Cricetulus griseus Non-specific lipid-transfer protein (I79_001919)

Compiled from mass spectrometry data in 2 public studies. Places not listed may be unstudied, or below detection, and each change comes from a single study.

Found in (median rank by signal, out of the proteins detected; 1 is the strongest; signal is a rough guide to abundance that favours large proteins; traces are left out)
- CHO cells	no. 480 of 1100 (1 study)

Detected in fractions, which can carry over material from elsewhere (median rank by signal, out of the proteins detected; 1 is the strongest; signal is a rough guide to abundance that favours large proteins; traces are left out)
- CHO cells, subcellular fractions pooled	no. 260 of 4600 (1 study)

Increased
- concentrated feed (hyperosmolality) vs control medium addition, day 6, in CHO DP-12 cells in fed-batch suspension culture, day 6: 2× (n=4)